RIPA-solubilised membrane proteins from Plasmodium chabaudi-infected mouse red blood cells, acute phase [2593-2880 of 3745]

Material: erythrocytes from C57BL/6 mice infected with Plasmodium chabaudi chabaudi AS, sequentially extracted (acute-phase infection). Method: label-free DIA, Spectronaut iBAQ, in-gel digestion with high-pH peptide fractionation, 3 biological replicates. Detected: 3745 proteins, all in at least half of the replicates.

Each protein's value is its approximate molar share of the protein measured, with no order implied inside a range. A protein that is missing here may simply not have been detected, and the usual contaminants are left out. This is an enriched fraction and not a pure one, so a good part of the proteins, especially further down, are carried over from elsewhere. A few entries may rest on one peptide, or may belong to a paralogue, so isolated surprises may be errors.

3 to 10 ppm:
symbol	protein name	organism	annotated in
Abcf1	ATP-binding cassette sub-family F member 1	Mus musculus	cytoplasm and nucleus
Aldh7a1	Alpha-aminoadipic semialdehyde dehydrogenase	Mus musculus	cytoplasm and cytosol
Alg1	Chitobiosyldiphosphodolichol beta-mannosyltransferase	Mus musculus	endoplasmic reticulum
Arhgap1	Rho GTPase-activating protein 1	Mus musculus	cytoplasm
C4bpa	C4b-binding protein	Mus musculus	secreted
Chmp1b1	Charged multivesicular body protein 1B1	Mus musculus	cytoplasm and cytosol
Ciao1	Probable cytosolic iron-sulfur protein assembly protein CIAO1	Mus musculus	cytoplasm
Clic1	Chloride intracellular channel protein 1	Mus musculus	nucleus and cytoplasm
Colgalt1	Procollagen galactosyltransferase 1	Mus musculus	endoplasmic reticulum
Csnk2b	Casein kinase II subunit beta	Mus musculus	nucleus
Dazap1	DAZ-associated protein 1	Mus musculus	cytoplasm and nucleus
Dgkg	Diacylglycerol kinase gamma	Mus musculus	membrane and cytoplasm
Gtpbp1	GTP-binding protein 1	Mus musculus	cytoplasm
Itgam	Integrin alpha-M	Mus musculus	cell membrane and membrane raft
Mipep	Mitochondrial intermediate peptidase	Mus musculus	mitochondrion
Mtfr1	Mitochondrial fission regulator 1	Mus musculus	mitochondrion
Mvp	Major vault protein	Mus musculus	cytoplasm and nucleus
Nceh1	Neutral cholesterol ester hydrolase 1	Mus musculus	cell membrane and microsome
Nmral1	NmrA-like family domain-containing protein 1	Mus musculus	cytoplasm and perinuclear region
Nqo1	NAD(P)H dehydrogenase [quinone] 1	Mus musculus	cytoplasm and cytosol
PCHAS_0112200	rhoptry protein ROP14, putative	Plasmodium chabaudi	
PCHAS_0200021	PIR protein	Plasmodium chabaudi	
PCHAS_0203600	conserved Plasmodium protein, unknown function	Plasmodium chabaudi	
PCHAS_0209700	cysteine desulfurase IscS, putative	Plasmodium chabaudi	
PCHAS_0318400	fam-b protein	Plasmodium chabaudi	
PCHAS_0509100	exported protein 3, putative	Plasmodium chabaudi	
PCHAS_0607100	eukaryotic translation initiation factor 5, putative	Plasmodium chabaudi	
PCHAS_0609200	protein phosphatase PPM11, putative	Plasmodium chabaudi	
PCHAS_0617100	serine--tRNA ligase, putative	Plasmodium chabaudi	
PCHAS_0618600	conserved Plasmodium protein, unknown function	Plasmodium chabaudi	
PCHAS_0713500	signal recognition particle subunit SRP72, putative	Plasmodium chabaudi	
PCHAS_0906900	pre-mRNA-processing factor 6, putative	Plasmodium chabaudi	
PCHAS_0913400	ubiquitin carboxyl-terminal hydrolase UCH54, putative	Plasmodium chabaudi	
PCHAS_1020100	enoyl-CoA hydratase, putative	Plasmodium chabaudi	
PCHAS_1104500	actin-like protein, putative	Plasmodium chabaudi	
PCHAS_1107000	nuclear protein localization protein 4, putative	Plasmodium chabaudi	
PCHAS_1119200	cleavage stimulation factor subunit 1, putative	Plasmodium chabaudi	
PCHAS_1125000	ATPase, putative	Plasmodium chabaudi	
PCHAS_1145000	conserved protein, unknown function	Plasmodium chabaudi	
PCHAS_1202900	U5 small nuclear ribonucleoprotein component, putative	Plasmodium chabaudi	
PCHAS_1339900	protein transport protein YIP1, putative	Plasmodium chabaudi	
PCHAS_1346600	Qa-SNARE protein, putative	Plasmodium chabaudi	
PCHAS_1361500	U4/U6 small nuclear ribonucleoprotein PRP4, putative	Plasmodium chabaudi	
PCHAS_1416800	pre-mRNA-processing factor 40, putative	Plasmodium chabaudi	
PCHAS_1422900	transcription elongation factor s-II, putative	Plasmodium chabaudi	
PCHAS_1436200	arginine--tRNA ligase, putative	Plasmodium chabaudi	
PCHAS_1463800	conserved Plasmodium protein, unknown function	Plasmodium chabaudi	
PCHAS_1466700	ATP-dependent RNA helicase DRS1, putative	Plasmodium chabaudi	
Pigl	N-acetylglucosaminyl-phosphatidylinositol de-N-acetylase	Mus musculus	endoplasmic reticulum
Pkhd1l1	Fibrocystin-L	Mus musculus	membrane and cell projection
Plxnc1	Plexin-C1	Mus musculus	membrane
Prdm16	Histone-lysine N-methyltransferase PRDM16	Mus musculus	nucleus and cytoplasm
Prkag1	5'-AMP-activated protein kinase subunit gamma-1	Mus musculus	
Prkcq	Protein kinase C theta type	Mus musculus	cytoplasm and cell membrane
Pros1	Vitamin K-dependent protein S	Mus musculus	secreted
Prrc1	Protein PRRC1	Mus musculus	Golgi and cytoplasm
Ranbp10	Ran-binding protein 10	Mus musculus	cytoplasm and nucleus
Rce1	CAAX prenyl protease 2	Mus musculus	endoplasmic reticulum
Rcn2	Reticulocalbin-2	Mus musculus	endoplasmic reticulum
Rftn1	Raftlin	Mus musculus	cell membrane and cytoplasm
Rhoc	Rho-related GTP-binding protein RhoC	Mus musculus	cell membrane and cleavage furrow
Selenoo	Protein adenylyltransferase SelO, mitochondrial	Mus musculus	mitochondrion
Slc12a2	Solute carrier family 12 member 2	Mus musculus	basolateral cell membrane
Slc4a2	Anion exchange protein 2	Mus musculus	apical cell membrane and basolateral cell membrane
Slc9a9	Sodium/hydrogen exchanger 9	Mus musculus	late endosome membrane and cell membrane
Srd5a3	Polyprenal reductase	Mus musculus	endoplasmic reticulum
Stim2	Stromal interaction molecule 2	Mus musculus	endoplasmic reticulum
Stk24	Serine/threonine-protein kinase 24	Mus musculus	cytoplasm and nucleus
Tacc1	Transforming acidic coiled-coil-containing protein 1	Mus musculus	cytoplasm and nucleus
Tgfb1i1	Transforming growth factor beta-1-induced transcript 1 protein	Mus musculus	cell junction and focal adhesion
Tmem143	Transmembrane protein 143	Mus musculus	membrane
Ubac2	Ubiquitin-associated domain-containing protein 2	Mus musculus	endoplasmic reticulum
Ucp2	Dicarboxylate carrier UCP2	Mus musculus	mitochondrion
Vac14	Protein VAC14 homolog	Mus musculus	endosome membrane and microsome membrane
Xpo5	Exportin-5	Mus musculus	nucleus and cytoplasm
Ybx3	Y-box-binding protein 3	Mus musculus	cytoplasm and nucleus
Zdhhc17	Palmitoyltransferase ZDHHC17	Mus musculus	Golgi and cytoplasmic vesicle membrane

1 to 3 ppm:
symbol	protein	matched species	annotated in
Abhd4	(Lyso)-N-acylphosphatidylethanolamine lipase	Mus musculus	
Adgrg3	Adhesion G protein-coupled receptor G3	Mus musculus	cell membrane
Adrm1	Proteasomal ubiquitin receptor ADRM1	Mus musculus	cytoplasm and nucleus
Afg1l	AFG1-like ATPase	Mus musculus	mitochondrion
Ahsa1	Activator of 90 kDa heat shock protein ATPase homolog 1	Mus musculus	cytoplasm and cytosol
Akr1b1	Aldo-keto reductase family 1 member B1	Mus musculus	cytoplasm
Ankle2	Ankyrin repeat and LEM domain-containing protein 2	Mus musculus	endoplasmic reticulum
Ap3b1	AP-3 complex subunit beta-1	Mus musculus	cytoplasmic vesicle and clathrin-coated vesicle membrane
Arf2	ADP-ribosylation factor 2	Mus musculus	Golgi
Arf4	ADP-ribosylation factor 4	Mus musculus	Golgi and membrane
Arfrp1	ADP-ribosylation factor-related protein 1	Mus musculus	Golgi
Atp6ap2	Renin receptor	Mus musculus	endoplasmic reticulum and lysosome
Atp9b	Probable phospholipid-transporting ATPase IIB	Mus musculus	Golgi
Atpaf1	ATP synthase mitochondrial F1 complex assembly factor 1	Mus musculus	mitochondrion
Bag6	Large proline-rich protein BAG6	Mus musculus	cytoplasm and cytosol
Basp1	Brain acid soluble protein 1	Mus musculus	cell membrane and cell projection
Blmh	Bleomycin hydrolase	Mus musculus	cytoplasm and cytoplasmic granule
Camlg	Guided entry of tail-anchored proteins factor CAMLG	Mus musculus	endoplasmic reticulum
Cers5	Ceramide synthase 5	Mus musculus	endoplasmic reticulum
Crls1	Cardiolipin synthase (CMP-forming)	Mus musculus	mitochondrion
Csrp1	Cysteine and glycine-rich protein 1	Mus musculus	nucleus
Cul1	Cullin-1	Mus musculus	
Ddi2	Protein DDI1 homolog 2	Mus musculus	cytoplasm and cytosol
Ddx39b	Spliceosome RNA helicase Ddx39b	Mus musculus	nucleus and cytoplasm
Ddx5	Probable ATP-dependent RNA helicase DDX5	Mus musculus	nucleus and nucleolus
Diaph1	Protein diaphanous homolog 1	Mus musculus	cell membrane and cell projection
Edc3	Enhancer of mRNA-decapping protein 3	Mus musculus	cytoplasm and p-body
Eif3g	Eukaryotic translation initiation factor 3 subunit G	Mus musculus	cytoplasm and nucleus
Eif4g1	Eukaryotic translation initiation factor 4 gamma 1	Mus musculus	cytoplasm and nucleus
Etf1	Eukaryotic peptide chain release factor subunit 1	Mus musculus	cytoplasm
Fam3a	Protein FAM3A	Mus musculus	secreted
Fastkd2	FAST kinase domain-containing protein 2, mitochondrial	Mus musculus	mitochondrion
Fbxo7	F-box only protein 7	Mus musculus	cytoplasm and nucleus
Flad1	FAD synthase	Mus musculus	cytoplasm
Foxred1	FAD-dependent oxidoreductase domain-containing protein 1	Mus musculus	mitochondrion
Gatb	Glutamyl-tRNA(Gln) amidotransferase subunit B, mitochondrial	Mus musculus	mitochondrion
Gps1	COP9 signalosome complex subunit 1	Mus musculus	cytoplasm and nucleus
Hax1	HCLS1-associated protein X-1	Mus musculus	mitochondrion and endoplasmic reticulum
Hexa	Beta-hexosaminidase subunit alpha	Mus musculus	lysosome
Hmgcr	3-hydroxy-3-methylglutaryl-coenzyme A reductase	Mus musculus	endoplasmic reticulum and peroxisome
Hnrnpa2b1	Heterogeneous nuclear ribonucleoproteins A2/B1	Mus musculus	nucleus and nucleoplasm
Hps4	BLOC-3 complex member HPS4	Mus musculus	
Hsd17b7	3-keto-steroid reductase/17-beta-hydroxysteroid dehydrogenase 7	Mus musculus	endoplasmic reticulum
Inf2	Inverted formin-2	Mus musculus	cytoplasm and perinuclear region
Insr	Insulin receptor	Mus musculus	cell membrane and recycling endosome membrane
Kdelr1	ER lumen protein-retaining receptor 1	Mus musculus	Golgi and cytoplasmic vesicle
Lmbrd2	G-protein coupled receptor-associated protein LMBRD2	Mus musculus	cell membrane
Lrrc8b	Volume-regulated anion channel subunit LRRC8B	Mus musculus	cell membrane and endoplasmic reticulum
Lrrfip2	Leucine-rich repeat flightless-interacting protein 2	Mus musculus	
Macf1	Microtubule-actin cross-linking factor 1, isoforms 1/2/3/4	Mus musculus	cytoplasm and cytoskeleton
Mark2	Serine/threonine-protein kinase MARK2	Mus musculus	cell membrane and lateral cell membrane
Mat2b	Methionine adenosyltransferase 2 subunit beta	Mus musculus	
Mbnl1	Muscleblind-like protein 1	Mus musculus	nucleus and cytoplasm
Memo1	Protein MEMO1	Mus musculus	
Mfge8	Lactadherin	Mus musculus	membrane and secreted
Mfsd6	Major facilitator superfamily domain-containing protein 6	Mus musculus	membrane
Micall2	MICAL-like protein 2	Mus musculus	cell membrane and cell junction
Mindy1	Ubiquitin carboxyl-terminal hydrolase MINDY-1	Mus musculus	
Mri1	Methylthioribose-1-phosphate isomerase	Mus musculus	cytoplasm and nucleus
Msmo1	Methylsterol monooxygenase 1	Mus musculus	endoplasmic reticulum
Mterf4	Transcription termination factor 4, mitochondrial	Mus musculus	mitochondrion
Mtg1	Mitochondrial ribosome-associated GTPase 1	Mus musculus	mitochondrion
Nagpa	N-acetylglucosamine-1-phosphodiester alpha-N-acetylglucosaminidase	Mus musculus	Golgi
Nucb2	Nucleobindin-2	Mus musculus	cytoplasm and perikaryon
Nup155	Nuclear pore complex protein Nup155	Mus musculus	nucleus and nuclear pore complex
Ola1	Obg-like ATPase 1	Mus musculus	cytoplasm and nucleus
Orai2	Protein orai-2	Mus musculus	cell membrane
Ostc	Oligosaccharyltransferase complex subunit OSTC	Mus musculus	endoplasmic reticulum and membrane
Pacs1	Phosphofurin acidic cluster sorting protein 1	Mus musculus	Golgi
PCHAS_0104000	GYF domain-containing protein, putative	Plasmodium chabaudi	
PCHAS_0200011	PIR protein	Plasmodium chabaudi	
PCHAS_0207400	conserved Plasmodium protein, unknown function	Plasmodium chabaudi	
PCHAS_0210300	cation transporting ATPase, putative	Plasmodium chabaudi	
PCHAS_0213000	Plasmodium exported protein, unknown function	Plasmodium chabaudi	
PCHAS_0213500	fam-a protein	Plasmodium chabaudi	
PCHAS_0303200	repetitive organellar protein, putative	Plasmodium chabaudi	
PCHAS_0420500	fam-a protein	Plasmodium chabaudi	
PCHAS_0500300	fam-b protein	Plasmodium chabaudi	
PCHAS_0500500	phosphatidylinositol 4-kinase, putative	Plasmodium chabaudi	
PCHAS_0507100	4-hydroxy-3-methylbut-2-en-1-yl diphosphate synthase (ferredoxin), putative	Plasmodium chabaudi	
PCHAS_0510300	conserved Plasmodium protein, unknown function	Plasmodium chabaudi	
PCHAS_0519300	conserved Plasmodium protein, unknown function	Plasmodium chabaudi	
PCHAS_0605800	conserved Plasmodium protein, unknown function	Plasmodium chabaudi	
PCHAS_0621400	rhoptry-associated leucine zipper-like protein 1, putative	Plasmodium chabaudi	
PCHAS_0710100	conserved Plasmodium protein, unknown function	Plasmodium chabaudi	
PCHAS_0715500	nucleoside transporter 2, putative	Plasmodium chabaudi	
PCHAS_0716600	histone acetyltransferase GCN5, putative	Plasmodium chabaudi	
PCHAS_0721100	U3 small nucleolar ribonucleoprotein protein IMP4, putative	Plasmodium chabaudi	
PCHAS_0727500	histone acetyltransferase, putative	Plasmodium chabaudi	
PCHAS_0728300	bifunctional dihydrofolate reductase-thymidylate synthase, putative	Plasmodium chabaudi	
PCHAS_0802200	methyltransferase, putative	Plasmodium chabaudi	
PCHAS_0802400	phosphoinositide-binding protein, putative	Plasmodium chabaudi	
PCHAS_0811900	selenide water dikinase, putative	Plasmodium chabaudi	
PCHAS_0812300	DNA primase large subunit, putative	Plasmodium chabaudi	
PCHAS_0814100	tRNA (adenine(58)-N(1))-methyltransferase non-catalytic subunit TRM6, putative	Plasmodium chabaudi	
PCHAS_0824400	nitric oxide synthase, putative	Plasmodium chabaudi	
PCHAS_0825200	patatin-like phospholipase, putative	Plasmodium chabaudi	
PCHAS_0827800	glutamine-dependent NAD(+) synthetase, putative	Plasmodium chabaudi	
PCHAS_0828400	fumarate hydratase, putative	Plasmodium chabaudi	
PCHAS_0909200	RNA transcription, translation and transport factor protein, putative	Plasmodium chabaudi	
PCHAS_0920400	conserved protein, unknown function	Plasmodium chabaudi	
PCHAS_0924000	conserved Plasmodium protein, unknown function	Plasmodium chabaudi	
PCHAS_0927300	rRNA (cytosine-C(5))-methyltransferase, putative	Plasmodium chabaudi	
PCHAS_1002900	conserved Plasmodium protein, unknown function	Plasmodium chabaudi	
PCHAS_1012900	HP12 protein homolog, putative	Plasmodium chabaudi	
PCHAS_1018700	phosphoenolpyruvate carboxylase, putative	Plasmodium chabaudi	
PCHAS_1034600	conserved protein, unknown function	Plasmodium chabaudi	
PCHAS_1037300	RING zinc finger protein, putative	Plasmodium chabaudi	
PCHAS_1103200	conserved Plasmodium protein, unknown function	Plasmodium chabaudi	
PCHAS_1103300	cation transporting P-ATPase, putative	Plasmodium chabaudi	
PCHAS_1108700	RNA polymerase I, putative	Plasmodium chabaudi	
PCHAS_1124400	oxidoreductase, putative	Plasmodium chabaudi	
PCHAS_1140700	adenylyltransferase and sulfurtransferase UBA4, putative	Plasmodium chabaudi	
PCHAS_1146700	fam-a protein	Plasmodium chabaudi	
PCHAS_1205800	PPPDE peptidase, putative	Plasmodium chabaudi	
PCHAS_1205900	transmembrane protein 147, putative	Plasmodium chabaudi	
PCHAS_1212300	conserved Plasmodium protein, unknown function	Plasmodium chabaudi	
PCHAS_1213000	translation initiation factor eIF-2B subunit delta, putative	Plasmodium chabaudi	
PCHAS_1219500	ABC transporter I family member 1, putative	Plasmodium chabaudi	
PCHAS_1222800	regulator of chromosome condensation, putative	Plasmodium chabaudi	
PCHAS_1229100	mannose-6-phosphate isomerase, putative	Plasmodium chabaudi	
PCHAS_1235200	EELM2 domain-containing protein, putative	Plasmodium chabaudi	
PCHAS_1235600	mediator of RNA polymerase II transcription subunit 17, putative	Plasmodium chabaudi	
PCHAS_1236100	conserved protein, unknown function	Plasmodium chabaudi	
PCHAS_1240200	zinc finger protein, putative	Plasmodium chabaudi	
PCHAS_1243400	palmitoyltransferase DHHC7, putative	Plasmodium chabaudi	
PCHAS_1243800	nucleolar preribosomal GTPase, putative	Plasmodium chabaudi	
PCHAS_1304900	splicing factor 3A subunit 1, putative	Plasmodium chabaudi	
PCHAS_1313400	M17 leucyl aminopeptidase, putative	Plasmodium chabaudi	
PCHAS_1313600	nucleoporin NUP313, putative	Plasmodium chabaudi	
PCHAS_1319300	DER1-like protein, putative	Plasmodium chabaudi	
PCHAS_1322500	AP-1 complex subunit gamma, putative	Plasmodium chabaudi	
PCHAS_1326000	ATP-dependent RNA helicase DBP5, putative	Plasmodium chabaudi	
PCHAS_1328600	splicing factor 3B subunit 2, putative	Plasmodium chabaudi	
PCHAS_1331300	fam-a protein	Plasmodium chabaudi	
PCHAS_1352000	DNA-(apurinic or apyrimidinic site) lyase 1, putative	Plasmodium chabaudi	
PCHAS_1369700	conserved Plasmodium protein, unknown function	Plasmodium chabaudi	
PCHAS_1407300	U1 small nuclear ribonucleoprotein A, putative	Plasmodium chabaudi	
PCHAS_1409700	U4/U6 small nuclear ribonucleoprotein PRP3, putative	Plasmodium chabaudi	
PCHAS_1411600	alternative splicing regulator, putative	Plasmodium chabaudi	
PCHAS_1421600	3',5'-cyclic nucleotide phosphodiesterase beta, putative	Plasmodium chabaudi	
PCHAS_1439200	conserved Plasmodium protein, unknown function	Plasmodium chabaudi	
PCHAS_1446000	multidrug resistance-associated protein 2, putative	Plasmodium chabaudi	
PCHAS_1460600	kinesin-13, putative	Plasmodium chabaudi	
PCHAS_1463400	pre-mRNA-splicing factor RBM22, putative	Plasmodium chabaudi	
PCHAS_1463900	conserved Plasmodium protein, unknown function	Plasmodium chabaudi	
PCHAS_1464300	conserved protein, unknown function	Plasmodium chabaudi	
PCHAS_1467250	fam-b protein	Plasmodium chabaudi	
Pdcd10	Programmed cell death protein 10	Mus musculus	cytoplasm and Golgi
Pde12	2',5'-phosphodiesterase 12	Mus musculus	mitochondrion
Pdp1	[Pyruvate dehydrogenase [acetyl-transferring]]-phosphatase 1, mitochondrial	Mus musculus	mitochondrion
Pex1	Peroxisomal ATPase PEX1	Mus musculus	cytoplasm and cytosol
Pex3	Peroxisomal biogenesis factor 3	Mus musculus	peroxisome
Pisd	Phosphatidylserine decarboxylase proenzyme, mitochondrial	Mus musculus	mitochondrion and cytoplasm
Pitpna	Phosphatidylinositol transfer protein alpha isoform	Mus musculus	cytoplasm and nucleus
Plekho2	Pleckstrin homology domain-containing family O member 2	Mus musculus	
Pofut2	GDP-fucose protein O-fucosyltransferase 2	Mus musculus	endoplasmic reticulum and Golgi
Ppp2ca	Serine/threonine-protein phosphatase 2A catalytic subunit alpha isoform	Mus musculus	cytoplasm and nucleus
Ppt1	Palmitoyl-protein thioesterase 1	Mus musculus	lysosome and secreted
Psmb6	Proteasome subunit beta type-6	Mus musculus	cytoplasm and nucleus
Psmd2	26S proteasome non-ATPase regulatory subunit 2	Mus musculus	
Psmd7	26S proteasome non-ATPase regulatory subunit 7	Mus musculus	
Psmd8	26S proteasome non-ATPase regulatory subunit 8	Mus musculus	
Psme3	Proteasome activator complex subunit 3	Mus musculus	nucleus and cytoplasm
Ptpn2	Tyrosine-protein phosphatase non-receptor type 2	Mus musculus	endoplasmic reticulum and nucleus
Qrsl1	Glutamyl-tRNA(Gln) amidotransferase subunit A, mitochondrial	Mus musculus	mitochondrion
Rab3il1	Guanine nucleotide exchange factor for Rab-3A	Mus musculus	
Rbfa	Putative ribosome-binding factor A, mitochondrial	Mus musculus	mitochondrion
Ruvbl1	RuvB-like 1	Mus musculus	nucleus and nucleoplasm
Sec13	Protein SEC13 homolog	Mus musculus	cytoplasmic vesicle and copii-coated vesicle membrane
Sec31a	Protein transport protein Sec31A	Mus musculus	cytoplasm and cytoplasmic vesicle
Septin7	Septin-7	Mus musculus	cytoplasm and chromosome
Sirt3	NAD-dependent protein deacetylase sirtuin-3	Mus musculus	mitochondrion and cytoplasm
Slc30a5	Proton-coupled zinc antiporter SLC30A5	Mus musculus	Golgi and cytoplasmic vesicle
Slc35a2	UDP-galactose translocator	Mus musculus	Golgi
Slc35a3	UDP-N-acetylglucosamine transporter	Mus musculus	Golgi
Slc38a1	Sodium-coupled neutral amino acid symporter 1	Mus musculus	cell membrane
Slc49a4	Solute carrier family 49 member 4	Mus musculus	lysosome
Snx9	Sorting nexin-9	Mus musculus	cytoplasmic vesicle membrane and cell membrane
Spns1	Protein spinster homolog 1	Mus musculus	lysosome
Spryd7	SPRY domain-containing protein 7	Mus musculus	
St13	Hsc70-interacting protein	Mus musculus	cytoplasm
St3gal2	CMP-N-acetylneuraminate-beta-galactosamide-alpha-2,3-sialyltransferase 2	Mus musculus	Golgi and secreted
Stk11	Serine/threonine-protein kinase STK11	Mus musculus	nucleus and cytoplasm
Suco	SUN domain-containing ossification factor	Mus musculus	rough endoplasmic reticulum membrane
Tango2	Transport and Golgi organization 2 homolog	Mus musculus	cytoplasm and mitochondrion
Taok3	Serine/threonine-protein kinase TAO3	Mus musculus	cytoplasm and cell membrane
Tars1	Threonine--tRNA ligase 1, cytoplasmic	Mus musculus	cytoplasm
Tax1bp1	Tax1-binding protein 1 homolog	Mus musculus	cytoplasm and mitochondrion
Tefm	Transcription elongation factor, mitochondrial	Mus musculus	mitochondrion
Tmem223	Transmembrane protein 223	Mus musculus	mitochondrion
Tmem259	Membralin	Mus musculus	endoplasmic reticulum
Tmem65	Transmembrane protein 65	Mus musculus	cell membrane and mitochondrion
Tmlhe	Trimethyllysine dioxygenase, mitochondrial	Mus musculus	mitochondrion
Tomm40l	Mitochondrial import receptor subunit TOM40B	Mus musculus	mitochondrion
Tor1b	Torsin-1B	Mus musculus	endoplasmic reticulum and nucleus
Trmt11	tRNA (guanine(10)-N(2))-methyltransferase TRMT11	Mus musculus	cytoplasm
Tubgcp3	Gamma-tubulin complex component 3	Mus musculus	cytoplasm and cytoskeleton
Txn2	Thioredoxin, mitochondrial	Mus musculus	mitochondrion
Txndc15	Thioredoxin domain-containing protein 15	Mus musculus	cell projection and cilium membrane
Txnl1	Thioredoxin-like protein 1	Mus musculus	cytoplasm and nucleus
Ubr4	E3 ubiquitin-protein ligase UBR4	Mus musculus	cytoplasm and cytoskeleton
Usp15	Ubiquitin carboxyl-terminal hydrolase 15	Mus musculus	cytoplasm and nucleus
Wars2	Tryptophan--tRNA ligase, mitochondrial	Mus musculus	mitochondrion
Wdr20	WD repeat-containing protein 20	Mus musculus	cytoplasm and nucleus
Wdr26	WD repeat-containing protein 26	Mus musculus	cytoplasm and nucleus
Wdr37	WD repeat-containing protein 37	Mus musculus	cytoplasm and nucleus
Wdr77	Methylosome protein WDR77	Mus musculus	nucleus and cytoplasm
Wipi1	WD repeat domain phosphoinositide-interacting protein 1	Mus musculus	Golgi and endosome
Zdhhc6	Palmitoyltransferase ZDHHC6	Mus musculus	endoplasmic reticulum
Zfyve27	Protrudin	Mus musculus	recycling endosome membrane and endoplasmic reticulum